# Mus musculus Zcchc2 – Zinc finger CCHC domain-containing protein 2 [Q69ZB8]

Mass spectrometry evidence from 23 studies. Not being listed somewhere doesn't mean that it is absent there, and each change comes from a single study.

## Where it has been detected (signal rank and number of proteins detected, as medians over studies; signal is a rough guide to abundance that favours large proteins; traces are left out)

* ML-1 cells; no. 2200 of 7000 (1 study)
* E0771 cells; no. 3400 of 6000 (1 study)
* CD8 T cells; no. 3600 of 5800 (2 studies, 2500 to 4800)
* cytotoxic T cells; no. 4000 of 6600 (1 study)
* NIH-3T3 cells; no. 4100 of 6200 (2 studies, 3900 to 4400)
* B cells; no. 4900 of 7500 (1 study)

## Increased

* LPS + IL-4 stimulation vs naive, in primary B cells from mouse lymph nodes, activated in culture: quantified only in LPS + IL-4 (n=3)
* activated vs naive, in primary B cells from mouse lymph nodes: 4.6x (n=3)
* LPS and IL-4 (24 h) vs naive, in CD19+ B cells sorted from lymph nodes of adult C57BL/6 mice: 3.9x (n=3)
* anti-CD40 + IL-4 (40 h) vs naive, in B cells purified from lymph nodes of adult C57BL/6 mice: 2.1x (n=3)
* anti-IgM + IL-4 (40 h) vs naive, in B cells purified from lymph nodes of adult C57BL/6 mice: 2.1x (n=3)
* CD3/CD28 stimulation for 48 h vs not stimulated, Foxk1 knockout, in CD8+ T cells from wild-type mice: 2.8x (n=4)
* 6-AN/Cys@ZIF-8 (24 h) vs untreated, in mouse Hepa1-6 hepatoma cells: 1.7x (n=4)
* LPS (24 h) vs untreated, in wild type cells, in immortalized adult-derived mouse microglial (IMG) cells: 1.9x (n=3)
* LPS (24 h) vs untreated, in Kdm5b knockout cells, in immortalized adult-derived mouse microglial (IMG) cells: 1.7x (n=3)
* wild-type Citrobacter rodentium infection vs uninfected, in intestinal epithelial cells isolated from the colon of mice: 2.3x (n=2)
* LPS (100 ng/ml, 24 h) vs untrained, in macrophages differentiated in culture from mouse Hoxb8 progenitors with M-CSF: 3.1x (n=4)
* poly(I:C) (10 µg/ml, 24 h) vs untrained, in macrophages differentiated in culture from mouse Hoxb8 progenitors with M-CSF: 2.9x (n=4)
* osmotic stress (sucrose 450 mosm/L, 24 h) vs control medium, both Bpgm knockdown, in mouse embryonic fibroblast (MEF) cells: quantified only in siBPGM osmotic (n=5)
* tirapazamine-resistant subline (kept in 5 µM tirapazamine) vs parental line, in mouse MH22a hepatoma cells: 1.3x (n=3)

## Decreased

* Myc knockout vs control, in splenic follicular B cells from mice, sorted and activated in culture with anti-IgM and IL-4 for 24 h: 1.6x (n=3)
* rapamycin vs no rapamycin, both with anti-IgM + anti-CD40 + IL-4, in primary B cells from mouse lymph nodes, activated in culture: 7.5x (n=3)
* MYCi361 vs untreated, both activated, in primary B cells from mouse lymph nodes: 1.8x (n=3)
* LPS plus dexamethasone vs LPS alone (24 h), in bone marrow-derived macrophages differentiated in vitro with M-CSF from C57BL/6J mice: 3.1x (n=4)
* CYLD-deficient vs wild-type, day 3 of reprogramming, in mouse embryonic fibroblasts and early iPSC colonies during reprogramming with Yamanaka factors: quantified only in WT day 3 (n=3)
* 50 nM rapamycin (40 h) vs DMSO in Ctu1 knockout cells, in mouse EPP2 pancreatic cancer cells with doxycycline-induced Cas9: 1.8x (n=5)
* 50 nM rapamycin (40 h) vs DMSO in Elp3 knockout cells, in mouse EPP2 pancreatic cancer cells with doxycycline-induced Cas9: 2x (n=5)
* Ndufs4 knockout vs non-targeting control, in allograft tumors of mouse melanoma cells grown in C57BL/6 mice: 1.4x (n=4)

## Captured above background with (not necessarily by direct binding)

* BirA*-TRIP6 proximity labelling vs BirA* alone, in streptavidin pull-downs of biotinylated proteins from mouse im-PSC-C2 pancreatic fibroblasts: quantified only in TRIP6 bait (n=3)
* NLS-truncated SFPQ pull-down vs empty vector, both under oxidative stress, in co-immunoprecipitations from mouse N2A cells expressing HA-tagged human SFPQ variants or empty vector: 2x (n=4)

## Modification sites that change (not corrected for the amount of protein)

* S641 and/or S644 phosphorylation (Q69ZB8): EPO vs untreated, wild-type JAK2, in mouse Ba/F3 pro-B cells expressing JAK2: 1.7x lower (n=4)